**ERO1B (ERO1-like protein beta) in Homo sapiens [Q86YB8]**

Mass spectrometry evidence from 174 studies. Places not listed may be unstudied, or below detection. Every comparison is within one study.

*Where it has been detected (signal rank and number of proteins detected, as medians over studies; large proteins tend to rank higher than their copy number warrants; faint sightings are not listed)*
• pancreatic β-like cell spheroids [rank 140 of 2400 (1 study)]
• pancreatic islets [rank 210 of 4700 (3 studies, 100 to 960)]
• exocrine pancreas [rank 800 of 5800 (2 studies, 490 to 1100)]
• pancreas [rank 700 of 3600 (6 studies, 590 to 4200)]
• stem cell-derived islets [rank 840 of 4700 (1 study)]
• CD8+ T cell clones [rank 740 of 2800 (1 study)]
• oocytes [rank 630 of 1900 (1 study)]
• hCMEC/D3 cells [rank 850 of 3200 (1 study)]
• TT cells [rank 1500 of 8100 (1 study)]
• saliva [rank 580 of 1000 (1 study)]
• exocrine pancreas parenchyma [rank 990 of 2500 (1 study)]
• sperm [rank 1300 of 4000 (7 studies, 810 to 1900)]
• pancreatic neuroendocrine neoplasm [rank 1800 of 7000 (1 study)]
• HFFF2 cells (Homo sapiens with Human betaherpesvirus 5) [rank 1900 of 6800 (1 study)]
• 2-cell embryo [rank 1800 of 6100 (1 study)]
• placenta [rank 1200 of 2500 (1 study)]
• germinal vesicle oocytes [rank 1900 of 6000 (1 study)]
• endometrium [rank 1600 of 4000 (1 study)]
• RC-K8 cells [rank 2600 of 7800 (1 study)]
• platelets [rank 1700 of 3500 (3 studies, 1600 to 2500)]
• HMy2.C1R cells [rank 2600 of 7700 (1 study)]
• NALM-6 cells [rank 2800 of 8100 (1 study)]
• pancreatic stroma [rank 2300 of 5300 (1 study)]
• Flp-In T-REx 293 cells [rank 2900 of 8300 (1 study)]
• testis [rank 2400 of 5700 (1 study)]
• T-REx-293 cells [rank 2700 of 7100 (2 studies, 1500 to 3900)]
• Flp-In 293 cells [rank 2900 of 7700 (1 study)]
• pancreatic tumor [rank 3100 of 8200 (2 studies, 2100 to 4000)]
• differentiated neural progenitor cells [rank 2600 of 5900 (1 study)]
• HEK293 Flp-In cells [rank 3200 of 8400 (1 study)]
• blastocyst [rank 2700 of 5800 (1 study)]
• A375 cells [rank 2900 of 6200 (7 studies, 980 to 4100)]
• HFFF-TERT fibroblasts (Homo sapiens with Human betaherpesvirus 5) [rank 3300 of 7800 (1 study)]
• microglia [rank 3400 of 7200 (1 study)]
• HCC1937 cells [rank 2600 of 4100 (1 study)]
• fibroblasts (Homo sapiens with Human betaherpesvirus 5) [rank 3500 of 6900 (1 study)]
• HEK293 cells [rank 3600 of 7200 (17 studies, middle half 2800 to 4000)]
• leukemic stem/progenitor cells [rank 3700 of 7800 (1 study)]
• MDA-MB-415 cells [rank 2700 of 4000 (1 study)]
• diffuse intrinsic pontine glioma cells [rank 2600 of 3800 (1 study)]
• THP-1 macrophages [rank 2900 of 4400 (2 studies, 1900 to 3800)]
• melanoma cells [rank 3700 of 7400 (1 study)]
• liver [rank 3700 of 7000 (3 studies, 2800 to 4900)]
• LPS141 cells [rank 3600 of 6600 (1 study)]
• COR-L24 cells [rank 4100 of 8500 (1 study)]
• HEK293T cells [rank 3900 of 7200 (12 studies, middle half 3300 to 4200)]
• BT-20 cells [rank 4100 of 8100 (1 study)]
• A2780 cells [rank 3900 of 7300 (1 study)]
• mesenchymal stem cells [rank 3700 of 6300 (1 study)]
• OVCAR-8 cells [rank 3600 of 6000 (1 study)]
• fibroblasts (Homo sapiens with human cytomegalovirus) [rank 3800 of 6600 (1 study)]
• mobilized peripheral blood CD34+ cells [rank 4400 of 8300 (1 study)]
• K029A cells [rank 4000 of 6600 (1 study)]
• MIA PaCa-2 cells [rank 3500 of 5200 (1 study)]
• T-ALL cells [rank 4200 of 7500 (1 study)]
• interventricular septum [rank 3600 of 5400 (1 study)]
• HMC3 cells [rank 4500 of 8200 (1 study)]
• NCI-H660 cells [rank 4800 of 9500 (1 study)]
• Ishikawa cells [rank 4100 of 6800 (1 study)]
• Huh7 cells [rank 4300 of 7400 (3 studies, 3000 to 7200)]
• lung [rank 4700 of 8800 (1 study)]
• liver spheroids [rank 3900 of 5900 (1 study)]
• AML cells [rank 4000 of 6200 (2 studies, 3900 to 4000)]
• DLD-1 cells [rank 4900 of 9300 (2 studies, 3300 to 6500)]
• MRC-5 cells (Homo sapiens with Simian adenovirus Y25 with Severe acute respiratory syndrome coronavirus 2) [rank 3900 of 5900 (1 study)]
• N/TERT-1 keratinocytes [rank 4300 of 6900 (1 study)]
• Ramos cells [rank 4200 of 6600 (1 study)]
• HFFF2 cells [rank 4300 of 6700 (1 study)]
• peripheral blood mononuclear cells [rank 4200 of 6300 (1 study)]
• MD55A3 cells [rank 4800 of 7700 (1 study)]
• GSC456 glioblastoma stem cells [rank 4600 of 7000 (1 study)]
• THP-1 macrophages (Homo sapiens with Vaccinia virus) [rank 4700 of 7200 (1 study)]
• K562 cells [rank 4900 of 7800 (4 studies, 4500 to 5900)]
• SH-SY5Y cells [rank 5400 of 9000 (2 studies, 5100 to 5700)]
• PANC-1 cells [rank 5300 of 8600 (1 study)]
• OCI-Ly1 cells [rank 5200 of 7900 (1 study)]
• fibroblasts (Homo sapiens with Murine respirovirus) [rank 5000 of 7300 (1 study)]
• cancer cell lines [rank 5100 of 7300 (1 study)]
• Jurkat cells [rank 5200 of 7500 (1 study)]
• ARPE-19 cells [rank 5400 of 8300 (1 study)]
• SW480 cells [rank 5300 of 7700 (2 studies, 4800 to 5800)]
• cultured cancer cells [rank 5600 of 8300 (1 study)]
• lentoid bodies [rank 5900 of 8700 (1 study)]
• lymphoma cell lines [rank 6000 of 9100 (1 study)]
• HCT116 cells [rank 6300 of 9900 (2 studies, 5600 to 7000)]
• A549 cells (Homo sapiens with Influenza A virus) [rank 5900 of 8600 (1 study)]
• iPSC-derived cardiomyocytes [rank 6700 of 11000 (1 study)]
• PSN1 cells [rank 6100 of 8900 (1 study)]
• SK-MEL-28 cells [rank 7200 of 11000 (1 study)]
• Merkel cell carcinoma xenograft tumor (Homo sapiens with Mus musculus) [rank 7300 of 11000 (1 study)]

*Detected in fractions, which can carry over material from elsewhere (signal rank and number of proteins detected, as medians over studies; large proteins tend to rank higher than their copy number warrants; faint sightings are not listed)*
• HEK293T cells, SEC61b-positive ER membrane vesicles [rank 300 of 1700 (1 study)]
• HEK293T cells, REEP5-positive ER membrane vesicles [rank 620 of 3700 (1 study)]
• HEK293T cells, microsomes [rank 1600 of 5600 (1 study)]

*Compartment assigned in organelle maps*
• nucleus (UniProt gives endoplasmic reticulum) [NCI-H1568 cells, NCI-H2009 cells, NCI-H727 cells]
• endoplasmic reticulum [Flp-In 293 cells, MRC-5 cells]

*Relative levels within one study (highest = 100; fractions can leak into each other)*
• HCC1569 cells 100, BT-549 cells 35, SK-BR-3 cells 33, HCC1187 cells 30, down to HCC70 cells 19
• T47D cells 100, BT-20 cells 90, MDA-MB-157 cells 88, SUM149PT cells 74, down to MCF7 cells 30
• MDA-MB-468 cells 100, HCC2157 cells 79, MDA-MB-231 cells 78, MDA-MB-453 cells 72, down to SUM185PE cells 28
• A375 cells 100, SK-MEL-3 cells 16, RPMI-7951 cells 13, SK-MEL-1 cells 9, down to SH-4 cells 3
• LC4-1 cells 100, SUP-B15 cells 77, Kasumi-2 cells 73, P30-OHKUBO cells 72, down to COG-LL-317 cells 13
• TT cells 100, COR-L24 cells 17, SU.86.86 cells 2, KYSE-270 cells 2
• PLC/PRF/5 cells 100, SNU-182 cells 39, Huh7 cells 12, PH5CH hepatocytes 9, down to SNU-387 cells 1
• PLC/PRF/5 cells 100, SNU-182 cells 39, PH5CM-LTb1 cells 16, Huh7 cells 12, down to SNU-387 cells 1
• fractions of HEK293T cells: REEP5-positive ER membrane vesicles 100, microsomes 19, whole 10
• fractions of HEK293T cells: SEC61b-positive ER membrane vesicles 100, microsomes 20, whole 7

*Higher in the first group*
• EBV infection (4 days) vs uninfected — primary B cells isolated from human peripheral blood and cultured — 1.9x (n=3)
• EBV infection (7 days) vs uninfected — primary B cells isolated from human peripheral blood and cultured — 2.8x (n=3)
• EBV infection (14 days) vs uninfected — primary B cells isolated from human peripheral blood and cultured — 5.1x (n=3)
• EBV infection (28 days) vs uninfected — primary B cells isolated from human peripheral blood and cultured — 5.4x (n=3)
• TL12-186 (3 µM, 20 h) vs DMSO — washed human blood platelets incubated in platelet-rich plasma — 3.1x (n=3)
• ancestral SARS-CoV-2 (7 days) vs not infected — human Calu-3 lung adenocarcinoma cells — 1.3x (n=3)
• Torin plus ATR inhibitor vs Torin alone — cultured human cells (FamC set) — 2.4x (n=4)
• Torin plus ATR inhibitor vs Torin alone — cultured human cells (FamB set) — 1.9x (n=4)
• gefitinib-resistant HCC827/GR vs parental HCC827 — human HCC827 lung adenocarcinoma cells — quantified only in GR resistant (n=3)
• ATP5F1B knockout vs wild type — human HEK293 cells — 1.6x (n=3)
• DMAC1 knockout vs wild type — human HEK293T cells — 1.6x (n=3)
• HCMV infection (72 h) vs mock, in ZAP knockout cells — human HFF-1 foreskin fibroblasts — quantified only in KO HCMV 72h (n=4)
• RSL3 vs vehicle (DMSO) — human HT-1080 fibrosarcoma cells — 1.4x (n=3)
• PHD2 and GSTP1 double knockout vs control — human HT29 colorectal cancer cells — 2.2x (n=3)
• replicative senescent vs proliferative, both ATP-supplemented — NP-40-soluble fraction of human IMR90 lung fibroblasts — 1.9x (n=4)
• Inflachromene (5 days) vs untreated — proliferative early-passage human IMR90 lung fibroblasts — 2.7x (n=3)
• DMAG-17 (3 days) vs untreated — proliferative early-passage human IMR90 lung fibroblasts — 1.5x (n=3)
• replicative senescence vs proliferative — human IMR90 lung fibroblasts — 1.6x (n=4)
• day 1 vs day 0 of neuronal differentiation — H9 human embryonic stem cells differentiating into induced neurons by NGN2 induction — 2x (n=2)
• day 2 vs day 0 of neuronal differentiation — H9 human embryonic stem cells differentiating into induced neurons by NGN2 induction — 2.4x (n=2)
• day 4 vs day 0 of neuronal differentiation — H9 human embryonic stem cells differentiating into induced neurons by NGN2 induction — 2.1x (n=2)
• day 6 vs day 0 of neuronal differentiation — H9 human embryonic stem cells differentiating into induced neurons by NGN2 induction — 1.7x (n=2); this study has 3 more such comparisons
• ATG12 knockout vs wild type — human H9 embryonic stem cell-derived induced neurons at day 20 of differentiation — 1.4x (n=4)
• day 7 of differentiation vs day 0 iPSCs — human Ff-I01 iPSCs differentiated into hepatocyte-like cells in 2D culture — 1.4x (n=3)
• day 17 of differentiation vs day 0 iPSCs — human Ff-I01 iPSCs differentiated into hepatocyte-like cells in 2D culture — 4.6x (n=2)
• day 21 of differentiation vs day 0 iPSCs — human Ff-I01 iPSCs differentiated into hepatocyte-like cells in 2D culture — 4.7x (n=3)
• apical-out suspension culture vs Matrigel culture, both in differentiation medium for 6 days — human jejunal enteroids derived from adult stem cells — 6.8x (n=4)
• hepatocellular carcinoma tumor vs matched adjacent non-tumor tissue — liver tissue of hepatocellular carcinoma patients — 2.8x (n=8)
• large cell neuroendocrine carcinoma vs adenocarcinoma — early-stage non-small cell lung cancer tumours — 1.9x (n=10)
• TGF-β1 (10 days) vs untreated — human MCF10A cells — 1.3x (n=2)
• palbociclib (7 days) vs DMSO, in serum-containing medium — human MDA-MB-231 breast cancer cells — 1.3x (n=2)
• E14 (1 µM, 18 h) vs DMSO — human MM.1S multiple myeloma cells — 1.7x (n=4)
• DOT1L inhibitor plus EZH2 inhibitor vs DMSO — human OCI-Ly8 diffuse large B cell lymphoma cells — 1.8x (n=4)
• PRLX-93936 (500 nM, 10 h) vs DMSO — human PANC-1 pancreatic cancer cells — 1.5x (n=3)
• RMC-7977 (168 h) vs DMSO — human PANC-1 pancreatic cancer cells — 1.9x (n=3)
• CTCF degradation by IAA (48 h) vs untreated — human SEM B-cell acute lymphoblastic leukemia cells carrying an auxin-inducible degron on CTCF — 1.8x (n=3)
• rosiglitazone vs DMSO (8 days) — in vitro differentiated human SGBS adipocytes — 1.5x (n=3)
• 10 µM TCBPS vs DMSO (8 days) — in vitro differentiated human SGBS adipocytes — 1.6x (n=4)
• differentiation for 10 days vs undifferentiated, wild type — human SH-SY5Y neuroblastoma cells — 1.7x (n=3)
• acidic pH 6.4 vs pH 7.4, both in hypoxia — human SW1222 colorectal cancer cells — 1.7x (n=3)
• MVA infection (12 h) vs mock-infected (12 h) — PMA-differentiated human THP-1 macrophages — 1.5x (n=2)
• MVA infection with cytosine arabinoside (12 h) vs mock-infected (12 h) — PMA-differentiated human THP-1 macrophages — 1.5x (n=2)
• PMA-differentiated M0 macrophages vs undifferentiated THP-1 monocytes — PMA-differentiated human THP-1 macrophages vs human THP-1 cells — 1.6x (n=3)
• 1 nM R1881 for 28 h vs DMSO — human VCaP prostate cancer cells after 2 days in hormone-deprived medium — 1.7x (n=3)

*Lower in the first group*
• auranofin vs untreated control — human A375 melanoma cells — 2.1x (n=3)
• riboflavin-deficient vs 1 µM riboflavin medium, 144 h — human A375 melanoma cells — 2.6x (n=5)
• CR-1-31-B (10 nM, 36 h) vs DMSO — human A375 melanoma cells — 1.8x (n=4)
• BRAF-inhibitor-resistant A375R vs parental A375, both DMSO-treated — BRAF-inhibitor-resistant human A375R melanoma cells selected with PLX4032 vs human A375 melanoma cells — 2.3x (n=4)
• neoplastic parenchyma vs histologically healthy acinar parenchyma — microdissected parenchymal regions of pancreas from pancreatic ductal adenocarcinoma patients — 4.8x (n=9)
• BRG1 knockout after 8 months vs early time point — human HCT116 colorectal cancer cells — 3.9x (n=2)
• chronic heat stress 39 °C for 1 day vs 37 °C, wild type — human HEK293T cells — 1.5x (n=3)
• LYSET knockout vs wild type — lysosomes purified from human HEK293T cells — 1.8x (n=3)
• PRMT6 knockout vs wild type — human HepG2 cells — 2x (n=3)
• chronic BRAF-inhibitor resistant vs parental, both DMSO-treated — human K029A melanoma cells — 1.4x (n=3)
• pitavastatin plus GGPP vs pitavastatin alone, in BRAF-inhibitor resistant cells — human K029A melanoma cells — 1.4x (n=3)
• co-culture with neural progenitor cells vs spheroids alone — human MCF-7 breast cancer cells FACS-sorted from 3D spheroids — 3.2x (n=4)
• acinar cell carcinoma vs normal — formalin-fixed paraffin-embedded pancreas tissue from people — 5.6x (n=9)
• pancreatoblastoma vs normal — formalin-fixed paraffin-embedded pancreas tissue from people — 15x (n=9)
• pancreatic ductal adenocarcinoma vs normal — formalin-fixed paraffin-embedded pancreas tissue from people — 3.4x (n=9)

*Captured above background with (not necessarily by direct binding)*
• GPER1-APEX2 proximity labelling vs APEX2-NES control — streptavidin pull-downs of biotinylated proteins from human HEK293T cells transiently expressing APEX2 fusion proteins — quantified only in GPER1-APEX2 (n=3)
• GPER1-APEX2 with estradiol vs APEX2-NES control — streptavidin pull-downs of biotinylated proteins from human HEK293T cells transiently expressing APEX2 fusion proteins — quantified only in GPER1-APEX2 + E2 (n=3)
• EMC1-myc (Bpa variants) pull-down vs empty vector control — anti-myc pull-downs from human HEK293T cells — 3x (n=4)

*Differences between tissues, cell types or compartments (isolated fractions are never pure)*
• membrane/organelle fraction vs cytosol, resting cells — Homo sapiens CD4+ T cells — 2.4x higher (n=3)
• microsomes vs cell lysate — human HEK293T cells expressing cleavable epitope-tagged REEP5 — 1.9x higher (n=3)
• microsomes vs cell lysate — human HEK293T cells expressing cleavable epitope-tagged SEC61b — 2.5x higher (n=3)
• ductal organoids vs exocrine tissue — Homo sapiens — quantified only in Exocrine tissue (n=2)
• islets vs exocrine tissue, non-pregnant — Homo sapiens — 2.8x higher (n=6)